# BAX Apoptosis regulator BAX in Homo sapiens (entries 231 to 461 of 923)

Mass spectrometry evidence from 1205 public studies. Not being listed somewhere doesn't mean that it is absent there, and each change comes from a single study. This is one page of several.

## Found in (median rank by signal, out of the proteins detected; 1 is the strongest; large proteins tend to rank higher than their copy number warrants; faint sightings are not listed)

• Expi293F cells [#1100 of 3400 (1 study)]
• MCF-7 cells [#1300 of 4800 (28 studies, middle half 910 to 2000)]
• TT cells [#1700 of 8100 (1 study)]
• KCNR cells [#1700 of 8700 (1 study)]
• activated CD4+ T cells [#1100 of 3400 (1 study)]
• HEK293 Flp-In cells [#1700 of 8400 (1 study)]
• regulatory T cells [#1000 of 3100 (1 study)]
• colorectal cancer organoids [#1300 of 4600 (4 studies, 690 to 2500)]
• HepG2 cells [#1500 of 6000 (20 studies, middle half 1200 to 1800)]
• articular chondrocytes [#1600 of 7200 (1 study)]
• HepaRG cells [#890 of 2200 (3 studies, 870 to 1400)]
• monocytes (Homo sapiens with Zika virus) [#1000 of 2800 (1 study)]
• CD3+ T cells [#1100 of 3100 (1 study)]
• OCI-AML5 cells [#1500 of 5900 (1 study)]
• hepatic stellate cells [#1500 of 6400 (1 study)]
• RCC4 cells [#1500 of 6300 (1 study)]
• colon goblet cells [#1600 of 6800 (1 study)]
• RC-K8 cells [#1700 of 7800 (1 study)]
• circulating osteoprogenitor cells [#1000 of 2900 (1 study)]
• prostate tumor orthograft (Homo sapiens with Mus musculus) [#1000 of 3000 (1 study)]
• MFM223 and MDA-MB-231 cells [#1600 of 6900 (1 study)]
• HEK293 cells [#1500 of 6000 (45 studies, middle half 1200 to 2000)]
• HAP1 cells [#1600 of 7100 (11 studies, middle half 1400 to 2500)]
• H4 cells [#1400 of 5100 (1 study)]
• NCI-H2030 cells [#1400 of 5600 (2 studies, 1000 to 1800)]
• RPTEC/TERT1 cells [#1100 of 3300 (2 studies, 1000 to 1200)]
• RERF-LC-KJ cells [#1100 of 3300 (1 study)]
• mammary xenograft tumor (Homo sapiens with Mus musculus) [#1700 of 8100 (1 study)]
• PNT1A cells [#1400 of 5300 (1 study)]
• skeletal muscle myotubes [#1100 of 3400 (2 studies, 920 to 1400)]
• ARPE-19 cells [#1600 of 6600 (2 studies, 600 to 2600)]
• SGBS preadipocytes [#1000 of 2600 (1 study)]
• BLM cells [#1700 of 7700 (1 study)]
• hCMEC/D3 cells [#1500 of 5500 (2 studies, 1300 to 1600)]
• CD34+ hematopoietic stem/progenitor cells [#1700 of 7000 (1 study)]
• cardiac microtissue [#1100 of 3300 (1 study)]
• H1299 cells [#1700 of 7300 (3 studies, 1100 to 2800)]
• retinal pigment epithelium [#1700 of 7100 (1 study)]
• myospheres [#990 of 2500 (1 study)]
• MOLM-13 cells [#1500 of 5800 (3 studies, 1500 to 1600)]
• low-density neutrophils [#1100 of 3200 (1 study)]
• ovarian tumor [#1700 of 7300 (3 studies, 1600 to 2000)]
• MKL-1 cells (Homo sapiens with Merkel cell polyomavirus) [#1300 of 3900 (1 study)]
• SNU-387 cells [#1600 of 6300 (2 studies, 1100 to 2100)]
• HEK293T cells [#1500 of 5500 (42 studies, middle half 1300 to 2000)]
• RD cells [#1800 of 7700 (2 studies, 1700 to 1900)]
• N/TERT keratinocytes [#1400 of 4700 (1 study)]
• NCI-H929 cells [#1900 of 8500 (1 study)]
• H441 cells [#1800 of 7700 (2 studies, 1700 to 1900)]
• SK-MEL-2 cells [#1600 of 6600 (1 study)]
• HBEC3-KT cells [#1400 of 4600 (1 study)]
• iPSC-derived cardiomyocytes [#1400 of 4600 (8 studies, middle half 970 to 1500)]
• 1321N1 cells [#2100 of 11000 (1 study)]
• iPSC-derived astrocytes [#1700 of 6800 (4 studies, 120 to 3100)]
• HCA2 fibroblasts [#910 of 2000 (1 study)]
• HPNE cells [#1400 of 4900 (1 study)]
• neuroblastoma cells [#820 of 1600 (1 study)]
• 3D bone model [#1200 of 3300 (1 study)]
• pancreatic cancer cells [#1700 of 7000 (2 studies, 900 to 2600)]
• A549 cells (Homo sapiens with Influenza B virus) [#1500 of 5300 (1 study)]
• brain [#1500 of 5100 (3 studies, 1400 to 3100)]
• HT-29 cells [#1800 of 7100 (6 studies, 1100 to 3300)]
• RPMI-8226 cells [#1600 of 6200 (2 studies, 1300 to 2000)]
• OE19 cells [#1200 of 3200 (1 study)]
• Panc 10.05 cells [#1600 of 5500 (1 study)]
• HFF-1 cells (Homo sapiens with Monkeypox virus) [#1200 of 3000 (1 study)]
• MDA-MB-231 cells [#1400 of 4700 (31 studies, middle half 1100 to 2100)]
• OCI-Ly1 cells [#1900 of 7900 (1 study)]
• pancreas [#1700 of 6300 (2 studies, 1300 to 2100)]
• pancreatic β-like cell spheroids [#1000 of 2400 (1 study)]
• breast tumor [#1400 of 4100 (7 studies, 970 to 2400)]
• SW480 and SW620 cells [#1300 of 3700 (1 study)]
• osteoblasts [#1800 of 7100 (1 study)]
• menstrual blood-derived mesenchymal stem cells [#760 of 1300 (1 study)]
• limbal epithelial stem cells [#1400 of 4100 (1 study)]
• hTERT RPE-1 cells [#1900 of 7800 (2 studies, 830 to 3000)]
• ML-2 cells [#1600 of 5800 (1 study)]
• embryonic stem cells [#1800 of 7100 (6 studies, 1200 to 4800)]
• KBM-7 cells [#1900 of 7500 (1 study)]
• PeTa cells [#1300 of 3700 (1 study)]
• conventional CD4+ T cells [#1200 of 3000 (1 study)]
• UMRC-2 cells [#1100 of 2400 (1 study)]
• A673 cells [#1700 of 5900 (2 studies, 1600 to 1700)]
• KGN cells [#1400 of 4100 (3 studies, 620 to 1500)]
• pancreatic stroma [#1600 of 5300 (1 study)]
• U251 cells [#1800 of 6600 (2 studies, 1400 to 2100)]
• OCI-AML3 cells [#1400 of 4300 (3 studies, 1100 to 1700)]
• U2OS cells [#1500 of 5000 (19 studies, middle half 1200 to 2000)]
• pancreatic cancer cell lines [#1300 of 3500 (1 study)]
• skin organoid epidermis [#1800 of 7100 (1 study)]
• adipose-derived stem cells [#1200 of 3100 (1 study)]
• urothelial cells [#1900 of 7500 (1 study)]
• SW1463 cells [#2000 of 8600 (1 study)]
• NCI-H292 cells [#980 of 2000 (1 study)]
• NCI-H23 cells [#1600 of 5400 (2 studies, 1100 to 2200)]
• IGROV1 cells [#1600 of 5200 (1 study)]
• embryoid bodies [#1900 of 7200 (1 study)]
• CD4+CCR6+ T cells [#1500 of 5000 (1 study)]
• fibroblasts (Homo sapiens with Murine respirovirus) [#1900 of 7300 (1 study)]
• low-grade serous ovarian carcinoma cell lines [#1600 of 5500 (1 study)]
• Calu-3 cells (Homo sapiens with Severe acute respiratory syndrome coronavirus 2) [#1900 of 7400 (4 studies, 1200 to 4100)]
• monocyte-derived dendritic cells [#1000 of 2100 (1 study)]
• bone marrow mesenchymal stem cells [#1400 of 4000 (3 studies, 310 to 2000)]
• HaCaT cells [#1900 of 7100 (4 studies, 1400 to 3800)]
• LNCaP cells [#1800 of 6300 (5 studies, 1700 to 3100)]
• mesenchymal stem cells [#1800 of 6300 (3 studies, 870 to 1900)]
• colon organoids [#1300 of 3300 (3 studies, 590 to 1700)]
• tumor [#1800 of 6200 (1 study)]
• IMR-32 cells [#1300 of 3200 (1 study)]
• 22Rv1 cells [#1600 of 5100 (7 studies, 540 to 3200)]
• intestinal epithelial cell monolayers [#1700 of 5500 (1 study)]
• THP-1 macrophages [#1600 of 4800 (8 studies, middle half 1300 to 1800)]
• honeycomb cyst airway [#1300 of 3500 (1 study)]
• Burkitt lymphoma tumor [#1600 of 4900 (1 study)]
• UPMD2 cells [#1300 of 3200 (1 study)]
• H226 cells [#1300 of 3100 (1 study)]
• A549 cells (Homo sapiens with Simian adenovirus Y25 with Severe acute respiratory syndrome coronavirus 2) [#1800 of 6400 (1 study)]
• tear fluid [#1200 of 2700 (4 studies, 1100 to 2000)]
• gastric tumor tissue immune cells [#910 of 1600 (1 study)]
• OECM-1 cells [#1900 of 6700 (1 study)]
• A549-ACE2 cells [#1700 of 5700 (3 studies, 1500 to 2000)]
• fibroblasts [#1900 of 6800 (5 studies, 710 to 4900)]
• pancreatic ductal adenocarcinoma cells [#860 of 1400 (1 study)]
• iPSC-derived neuronal cells [#2000 of 7600 (1 study)]
• MO3.13 cells [#940 of 1700 (4 studies, 430 to 1600)]
• Patu-T cells [#1200 of 2800 (1 study)]
• THP-1 cells [#1600 of 4600 (18 studies, middle half 1200 to 1700)]
• ovarian carcinoma [#1500 of 4400 (1 study)]
• iPSC-derived neurons [#1900 of 6800 (6 studies, 1200 to 3000)]
• T-REx-293 cells [#1900 of 7100 (2 studies)]
• A549-ACE2 cells (Homo sapiens with Severe acute respiratory syndrome coronavirus 2) [#1700 of 5700 (3 studies, 1600 to 1800)]
• iPSC-derived neural stem cells (Homo sapiens with Zika virus) [#890 of 1500 (1 study)]
• melanoma [#2000 of 7300 (3 studies, 1500 to 3100)]
• pancreatic islets [#1700 of 5200 (2 studies, 1000 to 2300)]
• semen [#980 of 1800 (1 study)]
• bone marrow leukemic blasts [#1100 of 2200 (1 study)]
• olfactory bulb [#1300 of 3300 (1 study)]
• MIA PaCa-2 cells [#1700 of 5100 (13 studies, middle half 1300 to 1900)]
• brainstem [#1500 of 4000 (1 study)]
• iPSC-derived cardioids [#1600 of 4600 (1 study)]
• H292 cells [#950 of 1700 (1 study)]
• aortic valve [#1400 of 3800 (1 study)]
• lung [#1500 of 4000 (8 studies, middle half 1200 to 1900)]
• keratinocytes [#1500 of 4100 (6 studies, 410 to 2700)]
• SET-2 cells [#1800 of 5900 (1 study)]
• Merkel cell carcinoma xenograft tumor (Homo sapiens with Mus musculus) [#2400 of 11000 (1 study)]
• A549-ACE2 cells (Homo sapiens with Severe acute respiratory syndrome-related coronavirus) [#1800 of 5700 (1 study)]
• carotid atherosclerotic plaque [#1600 of 4400 (1 study)]
• thymus [#1300 of 3100 (1 study)]
• bone marrow stromal cells [#1200 of 2800 (2 studies, 750 to 1700)]
• breast [#1800 of 5900 (3 studies, 1700 to 1900)]
• NCI-H1975 cells [#1700 of 5500 (2 studies, 1500 to 2000)]
• THP-1 cells (Homo sapiens with Mycobacterium marinum) [#1300 of 3100 (1 study)]
• pancreatic ductal adenocarcinoma xenograft (Homo sapiens with Mus musculus) [#1200 of 2800 (1 study)]
• kidney organoids [#1500 of 3800 (2 studies, 980 to 1900)]
• SUIT-2.028 cells [#990 of 1700 (1 study)]
• HSB-2 cells [#1400 of 3300 (1 study)]
• dental pulp stem cells [#1600 of 4400 (1 study)]
• NB1 cells [#2200 of 8300 (2 studies, 1900 to 2400)]
• olfactory mucosa [#1400 of 3300 (1 study)]
• HFE145 cells [#1200 of 2400 (1 study)]
• white matter [#1700 of 5200 (2 studies, 680 to 2800)]
• thoracic aorta [#2000 of 6800 (1 study)]
• peripheral blood leukocytes [#1500 of 4100 (1 study)]
• KURAMOCHI cells [#1700 of 5100 (1 study)]
• acute myeloid leukemia cells [#1600 of 4300 (1 study)]
• T2 cells [#1600 of 4700 (1 study)]
• brown adipocytes [#1300 of 3100 (1 study)]
• LGG275 astrocytoma cells [#1800 of 5300 (1 study)]
• kidney tubular epithelial cells [#2300 of 9200 (1 study)]
• hTERT-BJ-5ta fibroblasts [#1200 of 2300 (1 study)]
• H1944 cells [#1300 of 2700 (1 study)]
• oral squamous cell carcinoma tissue [#1000 of 1700 (1 study)]
• skin mast cells [#1300 of 2900 (1 study)]
• B cells [#1300 of 2900 (3 studies, 850 to 4700)]
• umbilical cord blood [#1100 of 2200 (1 study)]
• SK-N-BE(2) cells [#2000 of 6600 (2 studies, 1500 to 2400)]
• bronchial epithelial cells [#1500 of 3700 (3 studies, 860 to 2600)]
• MAST109 cells [#2300 of 8700 (1 study)]
• ileum [#1500 of 3500 (1 study)]
• Mono-Mac-6 cells [#1900 of 6000 (1 study)]
• meibomian gland carcinoma cells [#1500 of 3800 (1 study)]
• lung tumor [#1700 of 4700 (5 studies, 1300 to 2500)]
• Huh7 xenograft tumor (Homo sapiens with Mus musculus) [#1600 of 4400 (1 study)]
• iPSC-derived neural cells [#2300 of 8300 (1 study)]
• teratoma [#1500 of 3400 (1 study)]
• MDA-MB-415 cells [#1600 of 4000 (1 study)]
• EBC-1 cells [#1800 of 5000 (2 studies, 1100 to 2400)]
• internal thoracic artery endothelial cells [#1400 of 3000 (1 study)]
• frontal lobe [#1400 of 3000 (1 study)]
• BE(2)-C cells [#1800 of 5400 (2 studies, 1600 to 2000)]
• Ewing sarcoma xenograft tumors (Homo sapiens with Mus musculus) [#1900 of 5600 (1 study)]
• SK-N-SH cells (Homo sapiens with Severe acute respiratory syndrome coronavirus 2) [#1700 of 4600 (1 study)]
• small airway [#1300 of 2600 (1 study)]
• MCF10A cells [#1500 of 3400 (9 studies, middle half 1300 to 1700)]
• exocrine pancreas [#1900 of 5800 (2 studies, 1400 to 2500)]
• glioblastoma stem cells [#1400 of 2900 (2 studies, 1200 to 1500)]
• bone marrow stromal stem cells [#1500 of 3700 (1 study)]
• naive B cells [#1500 of 3300 (2 studies, 1200 to 1700)]
• tumor interstitial fluid [#1200 of 2200 (1 study)]
• high-grade glioma [#1500 of 3500 (2 studies, 860 to 2200)]
• blood platelets [#1500 of 3200 (3 studies, 840 to 2100)]
• adrenal gland [#2100 of 6900 (2 studies, 1600 to 2700)]
• iPSC-derived neural stem cells [#1000 of 1500 (1 study)]
• bone marrow plasma cells [#1800 of 4900 (2 studies, 960 to 2700)]
• colon submucosa/wall [#1400 of 3000 (1 study)]
• WPMY-1 cells [#1400 of 3100 (1 study)]
• bone marrow reticulocytes [#1100 of 1700 (1 study)]
• ascending colon [#1200 of 2300 (1 study)]
• CD34+ bone marrow cells [#1700 of 4100 (1 study)]
• SK-OV-3 cells [#1700 of 4400 (4 studies, 1400 to 1900)]
• choroid plexus organoids [#2100 of 6300 (1 study)]
• MCF7 and T47D cells [#2300 of 7400 (1 study)]
• WM-266-4 cells [#1300 of 2500 (1 study)]
• adipose tissue mast cells [#1400 of 3000 (1 study)]
• HSMM-C3 cells [#1700 of 4100 (1 study)]
• SiHa cells [#1000 of 1400 (1 study)]
• intestine [#1300 of 2400 (2 studies, 1000 to 1500)]
• gastric cancer cell lines [#2300 of 7500 (1 study)]
• 1BR3-hTERT cells [#2300 of 7400 (1 study)]
• induced neurons [#2000 of 5900 (5 studies, 750 to 3900)]
• urothelial cells (Homo sapiens with BK polyomavirus) [#2300 of 7500 (1 study)]
• pancreatic neuroendocrine neoplasm [#2200 of 7000 (1 study)]
• iPSC-derived neural stem cells (Homo sapiens with Dengue virus) [#1000 of 1500 (1 study)]
• Huh7 cells (Homo sapiens with Dengue virus) [#1100 of 1800 (1 study)]
• OE33 cells [#2000 of 5500 (1 study)]
• Huh7 cells (Homo sapiens with MERS coronavirus) [#2200 of 6900 (1 study)]
• glioblastoma tumor [#1500 of 3100 (1 study)]
• brainstem organoids [#1500 of 3000 (1 study)]
• C1R cells [#1300 of 2200 (1 study)]
• RKO cells [#2000 of 5600 (8 studies, middle half 1500 to 2300)]